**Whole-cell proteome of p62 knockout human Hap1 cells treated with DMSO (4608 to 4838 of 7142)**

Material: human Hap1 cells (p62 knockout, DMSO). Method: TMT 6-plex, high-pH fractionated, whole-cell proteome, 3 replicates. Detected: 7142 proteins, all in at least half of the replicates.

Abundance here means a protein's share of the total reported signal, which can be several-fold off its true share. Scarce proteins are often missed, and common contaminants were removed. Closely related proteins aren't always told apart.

Gene	Accession	Name	Abundance (ppm)
RPUSD1	Q9UJJ7	RNA pseudouridylate synthase domain-containing protein 1	35
GBA1	P04062	Lysosomal acid glucosylceramidase	35
CDK2AP1/CDK2AP2	O14519	Cyclin-dependent kinase 2-associated protein 1	35
ZNF91	Q05481	Zinc finger protein 91	34
CTSZ	Q9UBR2	Cathepsin Z	34
ISOC1	Q96CN7	Isochorismatase domain-containing protein 1	34
CARHSP1	Q9Y2V2	Calcium-regulated heat-stable protein 1	34
SSU72	Q9NP77	RNA polymerase II subunit A C-terminal domain phosphatase SSU72	34
TWNK	Q96RR1	Twinkle mtDNA helicase	34
HOXA10	P31260	Homeobox protein Hox-A10	34
PHF23	Q9BUL5	PHD finger protein 23	34
RAPH1	Q70E73	Ras-associated and pleckstrin homology domains-containing protein 1	34
AKT1S1	Q96B36	Proline-rich AKT1 substrate 1	34
FECH	P22830	Ferrochelatase, mitochondrial	34
RREB1	Q92766	Ras-responsive element-binding protein 1	34
SATB2	Q9UPW6	DNA-binding protein SATB2	34
STARD3NL	O95772	STARD3 N-terminal-like protein	34
ZNF273	Q14593	Zinc finger protein 273	34
RHPN2	Q8IUC4	Rhophilin-2	34
GET1	O00258	Guided entry of tail-anchored proteins factor 1	34
AGAP3	Q96P47	Arf-GAP with GTPase, ANK repeat and PH domain-containing protein 3	34
MOB3A	Q96BX8	MOB kinase activator 3A	34
MAD1L1	Q9Y6D9	Mitotic spindle assembly checkpoint protein MAD1	34
CSNK1D	P48730	Casein kinase I isoform delta	34
ZNF768	Q9H5H4	Zinc finger protein 768	34
RNF168	Q8IYW5	E3 ubiquitin-protein ligase RNF168	34
RNGTT	O60942	mRNA-capping enzyme	34
C16orf87	Q6PH81	UPF0547 protein C16orf87	34
GGPS1	O95749	Geranylgeranyl pyrophosphate synthase	34
ZNF385B	Q569K4	Zinc finger protein 385B	34
CCDC97	Q96F63	Coiled-coil domain-containing protein 97	34
COQ8A	Q8NI60	Atypical kinase COQ8A, mitochondrial	34
SETDB1	Q15047	Histone-lysine N-methyltransferase SETDB1	34
ORC5	O43913	Origin recognition complex subunit 5	34
WRN	Q14191	Bifunctional 3'-5' exonuclease/ATP-dependent helicase WRN	34
MED31	Q9Y3C7	Mediator of RNA polymerase II transcription subunit 31	34
GMFB	P60983	Glia maturation factor beta	34
GSTK1	Q9Y2Q3	Glutathione S-transferase kappa 1	34
GTF2H4	Q92759	General transcription factor IIH subunit 4	34
DCTD	P32321	Deoxycytidylate deaminase	34
ZNF687	Q8N1G0	Zinc finger protein 687	33
NDUFA2	O43678	NADH dehydrogenase [ubiquinone] 1 alpha subcomplex subunit 2	33
TAX1BP1	Q86VP1	Tax1-binding protein 1	33
NEK6	Q9HC98	Serine/threonine-protein kinase Nek6	33
TGFB1I1	O43294	Transforming growth factor beta-1-induced transcript 1 protein	33
TRNAU1AP	Q9NX07	tRNA selenocysteine 1-associated protein 1	33
CNTNAP1	P78357	Contactin-associated protein 1	33
OSBPL6	Q9BZF3	Oxysterol-binding protein-related protein 6	33
FLVCR1	Q9Y5Y0	Choline/ethanolamine transporter FLVCR1	33
DGLUCY	Q7Z3D6	D-glutamate cyclase, mitochondrial	33
PITX1	P78337	Pituitary homeobox 1	33
FNBP1L	Q5T0N5	Formin-binding protein 1-like	33
RERE	Q9P2R6	Arginine-glutamic acid dipeptide repeats protein	33
ZCCHC17	Q9NP64	Zinc finger CCHC domain-containing protein 17	33
PCDH1	Q08174	Protocadherin-1	33
DCTN5	Q9BTE1	Dynactin subunit 5	33
IQSEC1	Q6DN90	IQ motif and SEC7 domain-containing protein 1	33
ZNF592	Q92610	Zinc finger protein 592	33
ATM	Q13315	Serine-protein kinase ATM	33
GSKIP	Q9P0R6	GSK3B-interacting protein	33
CAP2	P40123	Adenylyl cyclase-associated protein 2	33
RBBP9	O75884	Serine hydrolase RBBP9	33
OIP5	O43482	Protein Mis18-beta	33
MRPL32	Q9BYC8	Large ribosomal subunit protein bL32m	33
COG6	Q9Y2V7	Conserved oligomeric Golgi complex subunit 6	33
ZKSCAN8	Q15776	Zinc finger protein with KRAB and SCAN domains 8	33
THAP11	Q96EK4	THAP domain-containing protein 11	33
SLC25A16	P16260	Solute carrier family 25 member 16	33
SOS1	Q07889	Son of sevenless homolog 1	33
PATZ1	Q9HBE1	POZ-, AT hook-, and zinc finger-containing protein 1	33
VPS25	Q9BRG1	Vacuolar protein-sorting-associated protein 25	33
TMEM68	Q96MH6	DGAT1/2-independent enzyme synthesizing storage lipids	33
DNAAF2	Q9NVR5	Protein kintoun	33
ISG20L2	Q9H9L3	Interferon-stimulated 20 kDa exonuclease-like 2	33
PANK2	Q9BZ23	Pantothenate kinase 2, mitochondrial	33
RNF149	Q8NC42	E3 ubiquitin-protein ligase RNF149	33
TAPBP	O15533	Tapasin	33
TPBG	Q13641	Trophoblast glycoprotein	33
NUDT16	Q96DE0	U8 snoRNA-decapping enzyme	33
UTP3	Q9NQZ2	Something about silencing protein 10	33
FBLIM1	Q8WUP2	Filamin-binding LIM protein 1	33
ZNF813	Q6ZN06	Zinc finger protein 813	33
PGAP1	Q75T13	GPI inositol-deacylase	33
MRPL48	Q96GC5	Large ribosomal subunit protein mL48	33
CIP2A	Q8TCG1	Protein CIP2A	33
ORMDL2	Q53FV1	ORM1-like protein 2	33
TTI2	Q6NXR4	TELO2-interacting protein 2	33
USP30	Q70CQ3	Ubiquitin carboxyl-terminal hydrolase 30	33
MRPL50	Q8N5N7	Large ribosomal subunit protein mL50	33
POMGNT2	Q8NAT1	Protein O-linked-mannose beta-1,4-N-acetylglucosaminyltransferase 2	33
SLC37A4	O43826	Glucose-6-phosphate exchanger SLC37A4	33
MTARC1	Q5VT66	Mitochondrial amidoxime-reducing component 1	33
UFM1	P61960	Ubiquitin-fold modifier 1	33
ANTXR1	Q9H6X2	Anthrax toxin receptor 1	33
PI4K2B	Q8TCG2	Phosphatidylinositol 4-kinase type 2-beta	32
APBB1	O00213	Amyloid beta precursor protein binding family B member 1	32
SERF1A	O75920	Small EDRK-rich factor 1	32
BCL2L12	Q9HB09	Bcl-2-like protein 12	32
KLF16	Q9BXK1	Krueppel-like factor 16	32
RPP25L	Q8N5L8	Ribonuclease P protein subunit p25-like protein	32
VPS36	Q86VN1	Vacuolar protein-sorting-associated protein 36	32
CERS4	Q9HA82	Ceramide synthase 4	32
BMPR1A	P36894	Bone morphogenetic protein receptor type-1A	32
MZT2B	Q6NZ67	Mitotic-spindle organizing protein 2B	32
OS9	Q13438	Protein OS-9	32
IP6K1	Q92551	Inositol hexakisphosphate kinase 1	32
C1orf52	Q8N6N3	UPF0690 protein C1orf52	32
LPGAT1	Q92604	Acyl-CoA:lysophosphatidylglycerol acyltransferase 1	32
FCF1	Q9Y324	rRNA-processing protein FCF1 homolog	32
CERS1	P27544	Ceramide synthase 1	32
SLC16A3	O15427	Monocarboxylate transporter 4	32
BRPF1	P55201	Peregrin	32
WBP4	O75554	WW domain-binding protein 4	32
IRAK1	P51617	Interleukin-1 receptor-associated kinase 1	32
PUM2	Q8TB72	Pumilio homolog 2	32
TM7SF2	O76062	Delta(14)-sterol reductase TM7SF2	32
MED10	Q9BTT4	Mediator of RNA polymerase II transcription subunit 10	32
NOMO1	Q15155	BOS complex subunit NOMO1	32
ISOC2	Q96AB3	Isochorismatase domain-containing protein 2	32
WASF1	Q92558	Actin-binding protein WASF1	32
PEX12	O00623	Peroxisome assembly protein 12	32
SERINC3	Q13530	Serine incorporator 3	32
CLK3	P49761	Dual specificity protein kinase CLK3	32
GALE	Q14376	UDP-glucose 4-epimerase	32
ZNF593	O00488	Zinc finger protein 593	32
ELOVL6	Q9H5J4	Very long chain fatty acid elongase 6	32
CD36	P16671	Platelet glycoprotein 4	32
MYCBP2	O75592	E3 ubiquitin-protein ligase MYCBP2	32
MCRS1	Q96EZ8	Microspherule protein 1	32
OGFOD3	Q6PK18	2-oxoglutarate and iron-dependent oxygenase domain-containing protein 3	32
DNAAF10	Q96MX6	Dynein axonemal assembly factor 10	32
CLDN3	O15551	Claudin-3	32
GALM	Q96C23	Galactose mutarotase	32
DNASE2	O00115	Deoxyribonuclease-2-alpha	32
NAF1	Q96HR8	H/ACA ribonucleoprotein complex non-core subunit NAF1	32
VPS26C	O14972	Vacuolar protein sorting-associated protein 26C	32
ZWINT	O95229	Outer kinetochore KNL1 complex subunit ZWINT	32
DHRS13	Q6UX07	Dehydrogenase/reductase SDR family member 13	32
RNF5	Q99942	E3 ubiquitin-protein ligase RNF5	32
AIF1L	Q9BQI0	Allograft inflammatory factor 1-like	32
SNAP47	Q5SQN1	Synaptosomal-associated protein 47	32
PLS1	Q14651	Plastin-1	32
UBE2D1/UBE2D4	P51668	Ubiquitin-conjugating enzyme E2 D1	32
COG3	Q96JB2	Conserved oligomeric Golgi complex subunit 3	32
UBE2J2	Q8N2K1	Ubiquitin-conjugating enzyme E2 J2	32
TPPP	O94811	Tubulin polymerization-promoting protein	32
KLHL11	Q9NVR0	Kelch-like protein 11	32
EIF2AK3	Q9NZJ5	Eukaryotic translation initiation factor 2-alpha kinase 3	32
TFDP1	Q14186	Transcription factor Dp-1	32
NT5DC3	Q86UY8	5'-nucleotidase domain-containing protein 3	31
MGST2	Q99735	Microsomal glutathione S-transferase 2	31
ACTR6	Q9GZN1	Actin-related protein 6	31
IFT56	A0AVF1	Intraflagellar transport protein 56	31
ADPRS	Q9NX46	ADP-ribosylhydrolase ARH3	31
CCND3	P30281	G1/S-specific cyclin-D3	31
NDUFAF1	Q9Y375	Complex I intermediate-associated protein 30, mitochondrial	31
SLC20A2	Q08357	Sodium-dependent phosphate transporter 2	31
CCNK	O75909	Cyclin-K	31
DPP9	Q86TI2	Dipeptidyl peptidase 9	31
MRFAP1	Q9Y605	MORF4 family-associated protein 1	31
PRTFDC1	Q9NRG1	Phosphoribosyltransferase domain-containing protein 1	31
ENTPD6	O75354	Ectonucleoside triphosphate diphosphohydrolase 6	31
ITFG1	Q8TB96	T-cell immunomodulatory protein	31
CADM1	Q9BY67	Cell adhesion molecule 1	31
DYNLL2	Q96FJ2	Dynein light chain 2, cytoplasmic	31
MCM10	Q7L590	Protein MCM10 homolog	31
MIEF1	Q9NQG6	Mitochondrial dynamics protein MIEF1	31
NBAS	A2RRP1	NBAS subunit of NRZ tethering complex	31
ANGEL1	Q9UNK9	Protein angel homolog 1	31
GFER	P55789	FAD-linked sulfhydryl oxidase ALR	31
SRD5A3	Q9H8P0	Polyprenal reductase	31
NOVA1	P51513	RNA-binding protein Nova-1	31
MRPL16	Q9NX20	Large ribosomal subunit protein uL16m	31
CCDC117	Q8IWD4	Coiled-coil domain-containing protein 117	31
CAMKV	Q8NCB2	CaM kinase-like vesicle-associated protein	31
BAG3	O95817	BAG family molecular chaperone regulator 3	31
NAAA	Q02083	N-acylethanolamine-hydrolyzing acid amidase	31
MLF2	Q15773	Myeloid leukemia factor 2	31
ZEB1	P37275	Zinc finger E-box-binding homeobox 1	31
CDS2	O95674	Phosphatidate cytidylyltransferase 2	31
ATF7	P17544	Cyclic AMP-dependent transcription factor ATF-7	31
MTMR2	Q13614	Phosphatidylinositol-3,5-bisphosphate 3-phosphatase MTMR2	31
CDC42EP3	Q9UKI2	Cdc42 effector protein 3	31
TP53I3	Q53FA7	Quinone oxidoreductase PIG3	31
ETHE1	O95571	Persulfide dioxygenase ETHE1, mitochondrial	31
NFATC3	Q12968	Nuclear factor of activated T-cells, cytoplasmic 3	31
FOXJ3	Q9UPW0	Forkhead box protein J3	31
NUDT1	P36639	Oxidized purine nucleoside triphosphate hydrolase	31
SETX	Q7Z333	Probable helicase senataxin	31
NADSYN1	Q6IA69	Glutamine-dependent NAD(+) synthetase	31
MIOS	Q9NXC5	GATOR2 complex protein MIOS	31
SREBF2	Q12772	Sterol regulatory element-binding protein 2	31
CASP7	P55210	Caspase-7	31
GAB2	Q9UQC2	GRB2-associated-binding protein 2	31
AP1G2	O75843	AP-1 complex subunit gamma-like 2	31
CYP2S1	Q96SQ9	Cytochrome P450 2S1	30
POGK	Q9P215	Pogo transposable element with KRAB domain	30
NOCT	Q9UK39	Nocturnin	30
GFUS	Q13630	GDP-L-fucose synthase	30
COL1A1	P02452	Collagen alpha-1(I) chain	30
NUDT9	Q9BW91	ADP-ribose pyrophosphatase, mitochondrial	30
AKT1	P31749	RAC-alpha serine/threonine-protein kinase	30
ZNF451	Q9Y4E5	E3 SUMO-protein ligase ZNF451	30
SCRN3	Q0VDG4	Secernin-3	30
SETD1A	O15047	Histone-lysine N-methyltransferase SETD1A	30
SLC1A4	P43007	Neutral amino acid transporter A	30
DYNLT1	P63172	Dynein light chain Tctex-type 1	30
LAMP1	P11279	Lysosome-associated membrane glycoprotein 1	30
GPM6A	P51674	Neuronal membrane glycoprotein M6-a	30
PRSS12	P56730	Neurotrypsin	30
GET4	Q7L5D6	Golgi to ER traffic protein 4 homolog	30
AGPAT2	O15120	1-acyl-sn-glycerol-3-phosphate acyltransferase beta	30
TATDN1	Q6P1N9	Deoxyribonuclease TATDN1	30
SMIM12	Q96EX1	Small integral membrane protein 12	30
HDAC8	Q9BY41	Histone deacetylase 8	30
NQO2	P16083	Ribosyldihydronicotinamide dehydrogenase [quinone]	30
SDHC	Q99643	Succinate dehydrogenase cytochrome b560 subunit, mitochondrial	30
DPYSL3	Q14195	Dihydropyrimidinase-related protein 3	30
NAGK	Q9UJ70	N-acetyl-D-glucosamine kinase	30
ITCH	Q96J02	E3 ubiquitin-protein ligase Itchy homolog	30
SUDS3	Q9H7L9	Sin3 histone deacetylase corepressor complex component SDS3	30
SETMAR	Q53H47	Histone-lysine N-methyltransferase SETMAR	30
CHD2	O14647	Chromodomain-helicase-DNA-binding protein 2	30
UQCC6	Q69YU5	Ubiquinol-cytochrome c reductase complex assembly factor 6	30
TPRKB	Q9Y3C4	EKC/KEOPS complex subunit TPRKB	30
SCAMP4	Q969E2	Secretory carrier-associated membrane protein 4	30
C1orf122	Q6ZSJ8	Uncharacterized protein C1orf122	30
PXMP4	Q9Y6I8	Peroxisomal membrane protein 4	30
WDR89	Q96FK6	WD repeat-containing protein 89	30
C3orf38	Q5JPI3	Uncharacterized protein C3orf38	30
TTYH2	Q9BSA4	Protein tweety homolog 2	30